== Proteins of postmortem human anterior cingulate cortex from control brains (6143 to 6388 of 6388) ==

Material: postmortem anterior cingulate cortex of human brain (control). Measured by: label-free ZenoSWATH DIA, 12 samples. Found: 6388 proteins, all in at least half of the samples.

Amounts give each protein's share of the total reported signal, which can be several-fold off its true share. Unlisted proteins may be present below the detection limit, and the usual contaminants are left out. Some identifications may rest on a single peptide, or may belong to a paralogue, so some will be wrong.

CTU2 [Q2VPK5]: 3 ppm; TRAF7 [Q6Q0C0]: 3 ppm; GJC2 [Q5T442]: 3 ppm; ELOVL1 [Q9BW60]: 3 ppm; FRZB [Q92765]: 2.9 ppm; RALGPS1 [Q5JS13]: 2.9 ppm; DUS2 [Q9NX74]: 2.9 ppm; CHADL [Q6NUI6]: 2.9 ppm; YBX3 [P16989]: 2.9 ppm; SLIT2 [O94813]: 2.9 ppm; OSGEPL1 [Q9H4B0]: 2.9 ppm; MPP3 [Q13368]: 2.9 ppm; NPL [Q9BXD5]: 2.9 ppm; NUP58 [Q9BVL2]: 2.9 ppm.
RAVER1 [Q8IY67]: 2.9 ppm; MKRN1 [Q9UHC7]: 2.9 ppm; ARRDC1 [Q8N5I2]: 2.9 ppm; KRR1 [Q13601]: 2.9 ppm; SIPA1L2 [Q9P2F8]: 2.9 ppm; TRAF6 [Q9Y4K3]: 2.9 ppm; LRRC75A [Q8NAA5]: 2.9 ppm; NR2F1 [P10589]: 2.8 ppm; CFHR1 [Q03591]: 2.8 ppm; NR3C1 [P04150]: 2.8 ppm; ABHD4 [Q8TB40]: 2.8 ppm; VANGL2 [Q9ULK5]: 2.8 ppm; YPEL5 [P62699]: 2.8 ppm; ICOSLG [O75144]: 2.8 ppm.
CTTNBP2NL [Q9P2B4]: 2.8 ppm; Q6ZSR9 (Uncharacterized protein FLJ45252): 2.8 ppm; PDS5A [Q29RF7]: 2.8 ppm; HIGD2A [Q9BW72]: 2.8 ppm; CTDP1 [Q9Y5B0]: 2.8 ppm; DMRTA2 [Q96SC8]: 2.8 ppm; SATB2 [Q9UPW6]: 2.8 ppm; TRIM4 [Q9C037]: 2.8 ppm; AAR2 [Q9Y312]: 2.7 ppm; CTSC [P53634]: 2.7 ppm; DICER1 [Q9UPY3]: 2.7 ppm; APOA2 [P02652]: 2.7 ppm; ANTXR1 [Q9H6X2]: 2.7 ppm; DENND6B [Q8NEG7]: 2.7 ppm.
NALCN [Q8IZF0]: 2.7 ppm; DVL3 [Q92997]: 2.7 ppm; NDUFAB1 [O14561]: 2.7 ppm; SLC25A33 [Q9BSK2]: 2.7 ppm; LZTR1 [Q8N653]: 2.7 ppm; ECM1 [Q16610]: 2.7 ppm; IFI30 [P13284]: 2.7 ppm; LRATD1 [Q96KN4]: 2.7 ppm; MKNK1 [Q9BUB5]: 2.7 ppm; AP5M1 [Q9H0R1]: 2.6 ppm; TRPM4 [Q8TD43]: 2.6 ppm; SAP30BP [Q9UHR5]: 2.6 ppm; PPP1R10 [Q96QC0]: 2.6 ppm; CHST14 [Q8NCH0]: 2.6 ppm.
GRB10 [Q13322]: 2.6 ppm; PTPN13 [Q12923]: 2.6 ppm; LIFR [P42702]: 2.6 ppm; CLEC3B [P05452]: 2.6 ppm; PEX7 [O00628]: 2.6 ppm; MYD88 [Q99836]: 2.6 ppm; MRPL28 [Q13084]: 2.6 ppm; ARG1 [P05089]: 2.6 ppm; C3orf38 [Q5JPI3]: 2.6 ppm; LGALS9 [O00182]: 2.5 ppm; NSG1 [P42857]: 2.5 ppm; MANBA [O00462]: 2.5 ppm; PVALB [P20472]: 2.5 ppm; MKRN2 [Q9H000]: 2.5 ppm.
GNE [Q9Y223]: 2.5 ppm; SMAD3 [P84022]: 2.5 ppm; FAM124A [Q86V42]: 2.5 ppm; CABP1 [Q9NZU7]: 2.5 ppm; NEURL4 [Q96JN8]: 2.5 ppm; CDK5R2 [Q13319]: 2.5 ppm; RARS2 [Q5T160]: 2.5 ppm; ZEB2 [O60315]: 2.5 ppm; CD5L [O43866]: 2.5 ppm; MRTFA [Q969V6]: 2.4 ppm; SLC6A13 [Q9NSD5]: 2.4 ppm; YME1L1 [Q96TA2]: 2.4 ppm; FAM98C [Q17RN3]: 2.4 ppm; RELL1 [Q8IUW5]: 2.4 ppm.
INPP5E [Q9NRR6]: 2.4 ppm; RPRD2 [Q5VT52]: 2.4 ppm; DIMT1 [Q9UNQ2]: 2.4 ppm; LRWD1 [Q9UFC0]: 2.4 ppm; CALCOCO2 [Q13137]: 2.4 ppm; S100A2 [P29034]: 2.4 ppm; TM9SF1 [O15321]: 2.3 ppm; ETNK1 [Q9HBU6]: 2.3 ppm; PAPLN [O95428]: 2.3 ppm; LTBP2 [Q14767]: 2.3 ppm; TIMM8A [O60220]: 2.3 ppm; FBLN7 [Q53RD9]: 2.3 ppm; DENR [O43583]: 2.3 ppm; APOC3 [P02656]: 2.3 ppm.
BTAF1 [O14981]: 2.3 ppm; TAF9B [Q9HBM6]: 2.3 ppm; AFAP1 [Q8N556]: 2.3 ppm; TMEM41B [Q5BJD5]: 2.3 ppm; RPL29 [P47914]: 2.3 ppm; MTSS1 [O43312]: 2.3 ppm; ARFRP1 [Q13795]: 2.3 ppm; FKRP [Q9H9S5]: 2.3 ppm; BTBD2 [Q9BX70]: 2.3 ppm; MKLN1 [Q9UL63]: 2.3 ppm; DMAC2 [Q9NW81]: 2.3 ppm; CUL7 [Q14999]: 2.2 ppm; PON1 [P27169]: 2.2 ppm; SPAG1 [Q07617]: 2.2 ppm.
PNKP [Q96T60]: 2.2 ppm; TM6SF1 [Q9BZW5]: 2.2 ppm; MICALL1 [Q8N3F8]: 2.2 ppm; SLC35F1 [Q5T1Q4]: 2.2 ppm; TMEM231 [Q9H6L2]: 2.2 ppm; CCDC43 [Q96MW1]: 2.2 ppm; DNAAF9 [Q5TEA3]: 2.2 ppm; DVL1/DVL1P1 [O14640]: 2.2 ppm; WDR12 [Q9GZL7]: 2.2 ppm; IGKV1-27 [A0A075B6S5]: 2.2 ppm; HLA-H [P01893]: 2.2 ppm; SPOCK3 [Q9BQ16]: 2.1 ppm; CDH7 [Q9ULB5]: 2.1 ppm; COLEC12 [Q5KU26]: 2.1 ppm.
NCF2 [P19878]: 2.1 ppm; NYAP2 [Q9P242]: 2.1 ppm; HRG [P04196]: 2.1 ppm; CLIC2 [O15247]: 2.1 ppm; NTHL1 [P78549]: 2.1 ppm; DOCK2 [Q92608]: 2.1 ppm; SLCO2B1 [O94956]: 2.1 ppm; HRH1 [P35367]: 2.1 ppm; DCAF11 [Q8TEB1]: 2.1 ppm; TDRD7 [Q8NHU6]: 2.1 ppm; FHL5 [Q5TD97]: 2 ppm; XPO6 [Q96QU8]: 2 ppm; MPG [P29372]: 2 ppm; GPR180 [Q86V85]: 2 ppm.
KCTD2 [Q14681]: 2 ppm; TGOLN2 [O43493]: 2 ppm; XPO5 [Q9HAV4]: 1.9 ppm; ARL4C [P56559]: 1.9 ppm; EXOSC9 [Q06265]: 1.9 ppm; PAPOLA [P51003]: 1.9 ppm; DPH1 [Q9BZG8]: 1.9 ppm; ARHGAP18 [Q8N392]: 1.9 ppm; STARD5 [Q9NSY2]: 1.9 ppm; FAS [P25445]: 1.9 ppm; ZSWIM8 [A7E2V4]: 1.9 ppm; RBPJ [Q06330]: 1.9 ppm; TXNIP [Q9H3M7]: 1.9 ppm; MSH3 [P20585]: 1.8 ppm.
FAM210B [Q96KR6]: 1.8 ppm; VCAM1 [P19320]: 1.8 ppm; KCTD1 [Q719H9]: 1.8 ppm; TOX2 [Q96NM4]: 1.8 ppm; HOMER3 [Q9NSC5]: 1.8 ppm; MAPK12 [P53778]: 1.8 ppm; GRID2 [O43424]: 1.8 ppm; BYSL [Q13895]: 1.8 ppm; PTPN4 [P29074]: 1.8 ppm; CNTNAP3 [Q9BZ76]: 1.8 ppm; TRMT61B [Q9BVS5]: 1.8 ppm; CD276 [Q5ZPR3]: 1.8 ppm; GALNT1 [Q10472]: 1.8 ppm; SLC2A11 [Q9BYW1]: 1.8 ppm.
PLIN2 [Q99541]: 1.8 ppm; USP12 [O75317]: 1.7 ppm; LPA [P08519]: 1.7 ppm; DUSP15 [Q9H1R2]: 1.7 ppm; TMC6 [Q7Z403]: 1.7 ppm; ITIH3 [Q06033]: 1.7 ppm; TRIM26 [Q12899]: 1.7 ppm; MANF [P55145]: 1.7 ppm; ZC3H15 [Q8WU90]: 1.7 ppm; LIMS2 [Q7Z4I7]: 1.6 ppm; YBX1 [P67809]: 1.6 ppm; ZC3HC1 [Q86WB0]: 1.6 ppm; LRRFIP1 [Q32MZ4]: 1.6 ppm; HEATR6 [Q6AI08]: 1.6 ppm.
SMIM12 [Q96EX1]: 1.6 ppm; JCHAIN [P01591]: 1.6 ppm; PRKCH [P24723]: 1.6 ppm; GTF3C5 [Q9Y5Q8]: 1.6 ppm; TMEM235 [A6NFC5]: 1.6 ppm; QSOX2 [Q6ZRP7]: 1.6 ppm; SLC31A1 [O15431]: 1.6 ppm; PCID2 [Q5JVF3]: 1.5 ppm; NEXN [Q0ZGT2]: 1.5 ppm; ATP11B [Q9Y2G3]: 1.5 ppm; CREG2 [Q8IUH2]: 1.5 ppm; IL16 [Q14005]: 1.4 ppm; PYCR1 [P32322]: 1.4 ppm; SYNE3 [Q6ZMZ3]: 1.4 ppm.
RRAD [P55042]: 1.4 ppm; ACVR2A [P27037]: 1.4 ppm; PDCD5 [O14737]: 1.4 ppm; PDPN [Q86YL7]: 1.4 ppm; ATG101 [Q9BSB4]: 1.4 ppm; SRSF9 [Q13242]: 1.4 ppm; IRS1 [P35568]: 1.4 ppm; PHC2 [Q8IXK0]: 1.4 ppm; DAB2 [P98082]: 1.4 ppm; NCF4 [Q15080]: 1.4 ppm; MRPL43 [Q8N983]: 1.3 ppm; ERAP2 [Q6P179]: 1.3 ppm; XRN1 [Q8IZH2]: 1.3 ppm; ALG3 [Q92685]: 1.2 ppm.
TMPRSS5 [Q9H3S3]: 1.2 ppm; FAHD2B [Q6P2I3]: 1.2 ppm; SEMA3B [Q13214]: 1.2 ppm; SLFN5 [Q08AF3]: 1.2 ppm; PSMG3 [Q9BT73]: 1.2 ppm; UNC93B1 [Q9H1C4]: 1.2 ppm; PDIA5 [Q14554]: 1.2 ppm; RNASE4 [P34096]: 1.2 ppm; ORC4 [O43929]: 1.2 ppm; SLC16A3 [O15427]: 1.2 ppm; SLC36A1 [Q7Z2H8]: 1.1 ppm; PLCG2 [P16885]: 1.1 ppm; PARVB [Q9HBI1]: 1.1 ppm; UBA7 [P41226]: 1.1 ppm.
ITPRID2 [P28290]: 1 ppm; MRPL10 [Q7Z7H8]: 1 ppm; RAPGEF3 [O95398]: 1 ppm; MRPL49 [Q13405]: 0.99 ppm; FAM135B [Q49AJ0]: 0.95 ppm; MIB2 [Q96AX9]: 0.94 ppm; THBS4 [P35443]: 0.92 ppm; METTL2B [Q6P1Q9]: 0.9 ppm; TBC1D28 [Q2M2D7]: 0.9 ppm; SELENOI [Q9C0D9]: 0.88 ppm; URGCP [Q8TCY9]: 0.86 ppm; DHX38 [Q92620]: 0.82 ppm; RBM22 [Q9NW64]: 0.8 ppm; HIGD1A [Q9Y241]: 0.76 ppm.
PYROXD2 [Q8N2H3]: 0.75 ppm; RIPK1 [Q13546]: 0.69 ppm; C1orf21 [Q9H246]: 0.69 ppm; SPRED3 [Q2MJR0]: 0.68 ppm; PXMP2 [Q9NR77]: 0.67 ppm; FYB1 [O15117]: 0.62 ppm; ZFYVE19 [Q96K21]: 0.51 ppm; CBLB [Q13191]: 0.31 ppm.